# Dynein heavy chain, putative (PF3D7_1023100), Plasmodium falciparum

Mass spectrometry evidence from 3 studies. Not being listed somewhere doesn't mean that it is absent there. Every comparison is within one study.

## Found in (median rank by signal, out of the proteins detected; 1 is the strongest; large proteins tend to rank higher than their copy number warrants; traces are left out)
- stage V gametocytes | no. 540 of 2300 (1 study)
- gametocytes | no. 830 of 4300 (1 study)
- asexual blood stage (Plasmodium falciparum with Homo sapiens) | no. 2500 of 5900 (1 study)
- cultured cells | no. 2200 of 4100 (1 study)

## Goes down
- Plasmodium falciparum parasites in cultured human red blood cells, whole cell lysate; GID1 knockout vs wild type: 1.7x (n=5)
- Plasmodium falciparum parasites in cultured human red blood cells, whole cell lysate; GID2 knockout vs wild type: 6.7x (n=5)
- Plasmodium falciparum gametocytes in cultured human red blood cells; GD1 knockout vs wild type, day 5: 1.5x (n=5)
- Plasmodium falciparum IGP2 gametocytes in cultured human red blood cells; DPL deletion vs wild type, day 6: 8.2x (n=4)
- Plasmodium falciparum IGP2 gametocytes in cultured human red blood cells; DPL deletion vs wild type, day 9: 8.5x (n=4)
- Plasmodium falciparum IGP2 gametocytes in cultured human red blood cells; DPL deletion vs wild type, day 12: 11x (n=4)